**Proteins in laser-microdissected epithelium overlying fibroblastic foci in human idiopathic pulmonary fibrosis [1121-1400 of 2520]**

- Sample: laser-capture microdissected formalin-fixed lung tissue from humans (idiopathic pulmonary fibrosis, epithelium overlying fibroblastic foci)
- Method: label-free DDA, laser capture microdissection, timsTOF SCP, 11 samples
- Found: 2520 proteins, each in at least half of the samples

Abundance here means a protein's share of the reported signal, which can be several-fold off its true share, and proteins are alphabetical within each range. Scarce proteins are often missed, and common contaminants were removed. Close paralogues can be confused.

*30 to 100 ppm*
ATP-binding cassette sub-family E member 1 (ABCE1); Putative protein-lysine deacylase ABHD14B (ABHD14B); Short/branched chain specific acyl-CoA dehydrogenase, mitochondrial (ACADSB); Golgi resident protein GCP60 (ACBD3); Acyl-coenzyme A thioesterase 1 (ACOT1); Medium-chain acyl-CoA ligase ACSF2, mitochondrial (ACSF2); Alpha-centractin (ACTR1A); Double-stranded RNA-specific adenosine deaminase (ADAR); Gamma-adducin (ADD3); CD166 antigen (ALCAM); Aldehyde dehydrogenase family 16 member A1 (ALDH16A1); Aldehyde dehydrogenase X, mitochondrial (ALDH1B1); Hydroperoxide isomerase ALOXE3 (ALOXE3); tRNA endonuclease ANKZF1 (ANKZF1); Acidic leucine-rich nuclear phosphoprotein 32 family member A (ANP32A); AP-1 complex subunit gamma-1 (AP1G1); AP-1 complex subunit mu-2 (AP1M2); AP-2 complex subunit beta (AP2B1); Apolipoprotein A-IV (APOA4); Apolipoprotein L2 (APOL2); DCC-interacting protein 13-alpha (APPL1); Aquaporin-5 (AQP5); ADP-ribosylation factor 5 (ARF5); Arpin (ARPIN); Atlastin-3 (ATL3); Endoplasmic reticulum transmembrane helix translocase (ATP13A1); ATP synthase F(1) complex subunit gamma, mitochondrial (ATP5F1C); ATPase inhibitor, mitochondrial (ATP5IF1); V-type proton ATPase 116 kDa subunit a 1 (ATP6V0A1).
V-type proton ATPase subunit d 1 (ATP6V0D1); Basal cell adhesion molecule (BCAM); 2-oxoisovalerate dehydrogenase subunit alpha, mitochondrial (BCKDHA); Biglycan (BGN); BPI fold-containing family B member 1 (BPIFB1); 3'(2'),5'-bisphosphate nucleotidase 1 (BPNT1); Complement C1q subcomponent subunit A (C1QA); Complement C1q subcomponent subunit C (C1QC); Carbonic anhydrase 6 (CA6); Multifunctional protein CAD (CAD); Caprin-1 (CAPRIN1); Caveolae-associated protein 2 (CAVIN2); CD59 glycoprotein (CD59); CD9 antigen (CD9); Parafibromin (CDC73); Cilia- and flagella-associated protein 141 (CFAP141); Charged multivesicular body protein 2a (CHMP2A); Creatine kinase U-type, mitochondrial (CKMT1A); Chloride intracellular channel protein 3 (CLIC3); UMP-CMP kinase (CMPK1); Collagen alpha-1(II) chain (COL2A1); Collagen alpha-1(VIII) chain (COL8A1); Coatomer subunit gamma-2 (COPG2); COP9 signalosome complex subunit 4 (COPS4); Coactosin-like protein (COTL1); Copine-1 (CPNE1); Serine/threonine-protein phosphatase CPPED1 (CPPED1); Cleavage and polyadenylation specificity factor subunit 6 (CPSF6); Cleavage and polyadenylation specificity factor subunit 7 (CPSF7).
Cellular retinoic acid-binding protein 2 (CRABP2); Cysteine-rich protein 1 (CRIP1); Beta/gamma crystallin domain-containing protein 1 (CRYBG1); Cold shock domain-containing protein E1 (CSDE1); Cathepsin L2 (CTSV); Cytochrome c (CYCS); Cytochrome P450 2S1 (CYP2S1); DDRGK domain-containing protein 1 (DDRGK1); Probable ATP-dependent RNA helicase DDX46 (DDX46); 7-dehydrocholesterol reductase (DHCR7); Diablo IAP-binding mitochondrial protein (DIABLO); Dihydrolipoyllysine-residue acetyltransferase component of pyruvate dehydrogenase complex, mitochondrial (DLAT); Disks large homolog 1 (DLG1); Dermokine (DMKN); DnaJ homolog subfamily B member 11 (DNAJB11); DnaJ homolog subfamily B member 6 (DNAJB6); Dihydropyrimidinase-related protein 4 (DPYSL4); Desmoglein-2 (DSG2); Cytoplasmic dynein 1 light intermediate chain 1 (DYNC1LI1); Cytoplasmic dynein 1 light intermediate chain 2 (DYNC1LI2); Dysferlin (DYSF); EGF-containing fibulin-like extracellular matrix protein 1 (EFEMP1); Eukaryotic translation initiation factor 3 subunit B (EIF3B); Neutrophil elastase (ELANE); Endonuclease domain-containing 1 protein (ENDOD1); Band 4.1-like protein 2 (EPB41L2); Band 4.1-like protein 3 (EPB41L3); Mammalian ependymin-related protein 1 (EPDR1); ERO1-like protein alpha (ERO1A).
Eukaryotic peptide chain release factor subunit 1 (ETF1); Persulfide dioxygenase ETHE1, mitochondrial (ETHE1); RNA-binding protein EWS (EWSR1); Exosome complex component RRP45 (EXOSC9); Junctional adhesion molecule A (F11R); IgGFc-binding protein (FCGBP); Farnesyl pyrophosphate synthase (FDPS); Four and a half LIM domains protein 1 (FHL1); Ras GTPase-activating protein-binding protein 1 (G3BP1); Galactose mutarotase (GALM); Vitamin D-binding protein (GC); Stalled ribosome sensor GCN1 (GCN1); PDZ domain-containing protein GIPC1 (GIPC1); Ganglioside GM2 activator (GM2A); Guanine nucleotide-binding protein G(I)/G(S)/G(T) subunit beta-1 (GNB1); N-acetylglucosamine-6-sulfatase (GNS); Glycerol-3-phosphate dehydrogenase 1-like protein (GPD1L); Retinoic acid-induced protein 3 (GPRC5A); Glutathione peroxidase 3 (GPX3); Growth factor receptor-bound protein 2 (GRB2); Glutathione S-transferase kappa 1 (GSTK1); Histone H2A.Z (H2AZ1); Hydroxyacyl-coenzyme A dehydrogenase, mitochondrial (HADH); Tyrosine-protein kinase HCK (HCK); Histone deacetylase 1 (HDAC1); Hepatoma-derived growth factor (HDGF); Beta-hexosaminidase subunit alpha (HEXA); Hepatocyte growth factor-regulated tyrosine kinase substrate (HGS); 3-hydroxyisobutyrate dehydrogenase, mitochondrial (HIBADH).
High mobility group protein B3 (HMGB3); Heme oxygenase 2 (HMOX2); Heterogeneous nuclear ribonucleoprotein D-like (HNRNPDL); Isocitrate dehydrogenase [NAD] subunit alpha, mitochondrial (IDH3A); Immunoglobulin heavy constant gamma 4 (IGHG4); Immunoglobulin heavy variable 1-69 (IGHV1-69); Immunoglobulin kappa variable 1-5 (IGKV1-5); Immunoglobulin lambda variable 1-47 (IGLV1-47); Isochorismatase domain-containing protein 2 (ISOC2); Integrin alpha-3 (ITGA3); Inter-alpha-trypsin inhibitor heavy chain H4 (ITIH4); Jupiter microtubule associated homolog 2 (JPT2); Kinesin light chain 1 (KLC1); Kinesin light chain 2 (KLC2); Kininogen-1 (KNG1); Lysosome-associated membrane glycoprotein 2 (LAMP2); Ragulator complex protein LAMTOR4 (LAMTOR4); Glutathione S-transferase LANCL1 (LANCL1); Leucine--tRNA ligase, cytoplasmic (LARS1); LIM and cysteine-rich domains protein 1 (LMCD1); Lipoma-preferred partner (LPP); Leucine-rich repeat flightless-interacting protein 1 (LRRFIP1); Lipolysis-stimulated lipoprotein receptor (LSR); Putative RNA-binding protein Luc7-like 2 (LUC7L2); Core histone macro-H2A.2 (MACROH2A2); Membrane-bound acylglycerophosphatidylinositol O-acyltransferase MBOAT7 (MBOAT7); Microsomal glutathione S-transferase 1 (MGST1); Matrix metalloproteinase-9 (MMP9); Myeloid cell nuclear differentiation antigen (MNDA).
Metastasis-associated protein MTA2 (MTA2); Mitochondrial carrier homolog 1 (MTCH1); Mitochondrial carrier homolog 2 (MTCH2); Mucin-1 (MUC1); Myosin regulatory light polypeptide 9 (MYL9); Unconventional myosin-Ig (MYO1G); Nucleosome assembly protein 1-like 4 (NAP1L4); Nicastrin (NCSTN); NADH dehydrogenase [ubiquinone] 1 alpha subcomplex subunit 13 (NDUFA13); NADH dehydrogenase [ubiquinone] iron-sulfur protein 3, mitochondrial (NDUFS3); Nuclear factor NF-kappa-B p105 subunit (NFKB1); BOS complex subunit NOMO1 (NOMO1); Ribosyldihydronicotinamide dehydrogenase [quinone] (NQO2); Cancer-related nucleoside-triphosphatase (NTPCR); Nuclear pore membrane glycoprotein 210 (NUP210); Nuclear pore complex protein Nup93 (NUP93); Nuclear RNA export factor 1 (NXF1); Alpha-1-acid glycoprotein 1 (ORM1); Polyadenylate-binding protein 2 (PABPN1); Platelet-activating factor acetylhydrolase IB subunit alpha1 (PAFAH1B3); Poly [ADP-ribose] polymerase 1 (PARP1); Protein PAXX (PAXX); Phosphoenolpyruvate carboxykinase [GTP], mitochondrial (PCK2); Choline-phosphate cytidylyltransferase A (PCYT1A); 28 kDa heat- and acid-stable phosphoprotein (PDAP1); Programmed cell death protein 10 (PDCD10); Pyridoxal-dependent decarboxylase domain-containing protein 1 (PDXDC1); Xaa-Pro dipeptidase (PEPD); Membrane-associated progesterone receptor component 2 (PGRMC2).
D-3-phosphoglycerate dehydrogenase (PHGDH); Phosphorylase b kinase regulatory subunit alpha, skeletal muscle isoform (PHKA1); Plakophilin-3 (PKP3); Phospholipase B-like 1 (PLBD1); Serum paraoxonase/arylesterase 2 (PON2); Serine/threonine-protein phosphatase PP1-beta catalytic subunit (PPP1CB); Protein phosphatase 1 regulatory subunit 12A (PPP1R12A); Serine/threonine-protein phosphatase 2A 55 kDa regulatory subunit B alpha isoform (PPP2R2A); Protein phosphatase 3 catalytic subunit alpha (PPP3CA); Palmitoyl-protein thioesterase 1 (PPT1); Prolargin (PRELP); Prolyl endopeptidase (PREP); Protein arginine N-methyltransferase 5 (PRMT5); Proline dehydrogenase 1, mitochondrial (PRODH); Pre-mRNA-processing factor 19 (PRPF19); Pre-mRNA-processing factor 6 (PRPF6); Proteasome subunit beta type-8 (PSMB8); 26S proteasome regulatory subunit 6A (PSMC3); 26S proteasome regulatory subunit 6B (PSMC4); 26S proteasome non-ATPase regulatory subunit 13 (PSMD13); 26S proteasome non-ATPase regulatory subunit 14 (PSMD14); Prostaglandin reductase 1 (PTGR1); Apoptosis-associated speck-like protein containing a CARD (PYCARD); Glutamine--tRNA ligase (QARS1); Rab11 family-interacting protein 1 (RAB11FIP1); Ras-related protein Rab-18 (RAB18); Ras-related protein Rab-5A (RAB5A); Ras-related protein Rab-5B (RAB5B); Ral GTPase-activating protein subunit alpha-2 (RALGAPA2).
RNA-binding protein 12 (RBM12); Radixin (RDX); ATP-dependent DNA helicase Q1 (RECQL); RNA-binding protein with serine-rich domain 1 (RNPS1); Large ribosomal subunit protein eL21 (RPL21); Small ribosomal subunit protein eS10 (RPS10); Small ribosomal subunit protein eS17 (RPS17); Ras-related GTP-binding protein B (RRAGB); Ribonucleoside-diphosphate reductase subunit M2 B (RRM2B); Protein S100-P (S100P); Spliceosome associated factor 3, U4/U6 recycling protein (SART3); Ribosome maturation protein SBDS (SBDS); Secretory carrier-associated membrane protein 3 (SCAMP3); Sec1 family domain-containing protein 1 (SCFD1); Retinoid-inducible serine carboxypeptidase (SCPEP1); Protein SEC13 homolog (SEC13); Protein transport protein Sec16A (SEC16A); Protein transport protein Sec23B (SEC23B); Thyroxine-binding globulin (SERPINA7); Sideroflexin-1 (SFXN1); Endophilin-A2 (SH3GL1); Endophilin-B1 (SH3GLB1); Shootin-1 (SHTN1); Sialate O-acetylesterase (SIAE); Tricarboxylate transport protein, mitochondrial (SLC25A1); ADP/ATP translocase 1 (SLC25A4); ADP/ATP translocase 3 (SLC25A6); SRA stem-loop-interacting RNA-binding protein, mitochondrial (SLIRP); Antileukoproteinase (SLPI).
SWI/SNF complex subunit SMARCC2 (SMARCC2); Smoothelin (SMTN); U1 small nuclear ribonucleoprotein 70 kDa (SNRNP70); Small nuclear ribonucleoprotein Sm D1 (SNRPD1); Small nuclear ribonucleoprotein E (SNRPE); Small nuclear ribonucleoprotein-associated protein N (SNRPN); Sorting nexin-5 (SNX5); Superoxide dismutase [Cu-Zn] (SOD1); Superoxide dismutase [Mn], mitochondrial (SOD2); Protein SON (SON); Sorbin and SH3 domain-containing protein 2 (SORBS2); Sepiapterin reductase (SPR); Proto-oncogene tyrosine-protein kinase Src (SRC); Translocon-associated protein subunit alpha (SSR1); Stimulator of interferon genes protein (STING1); Dolichyl-diphosphooligosaccharide--protein glycosyltransferase subunit STT3A (STT3A); Syntaxin-12 (STX12); Activated RNA polymerase II transcriptional coactivator p15 (SUB1); Protein SGT1 homolog (SUGT1); Antigen peptide transporter 2 (TAP2); Tax1-binding protein 3 (TAX1BP3); V-type proton ATPase 116 kDa subunit a 3 (TCIRG1); Nucleolysin TIAR (TIAL1); Tight junction protein 2 (TJP2); Delta(14)-sterol reductase TM7SF2 (TM7SF2); Thiol S-methyltransferase TMT1A (TMT1A); Tensin-1 (TNS1); Toll-interacting protein (TOLLIP); Mitochondrial import receptor subunit TOM70 (TOMM70).
DNA topoisomerase 1 (TOP1); Tripeptidyl-peptidase 2 (TPP2); Heat shock protein 75 kDa, mitochondrial (TRAP1); Trafficking protein particle complex subunit 3 (TRAPPC3); E3 ubiquitin/ISG15 ligase TRIM25 (TRIM25); Thiosulfate:glutathione sulfurtransferase (TSTD1); Tubulin beta-3 chain (TUBB3); Thioredoxin domain-containing protein 17 (TXNDC17); Thioredoxin-like protein 1 (TXNL1); Ubiquitin-conjugating enzyme E2 variant 2 (UBE2V2); UBX domain-containing protein 1 (UBXN1); Cytochrome b-c1 complex subunit 7 (UQCRB); Cytochrome b-c1 complex subunit Rieske, mitochondrial (UQCRFS1); Ubiquitin carboxyl-terminal hydrolase 9X (USP9X); Vesicle-associated membrane protein-associated protein A (VAPA); Vacuolar protein sorting-associated protein 4B (VPS4B); Vesicle transport through interaction with t-SNAREs homolog 1B (VTI1B); Exportin-1 (XPO1); Pancreatic adenocarcinoma up-regulated factor (ZG16B).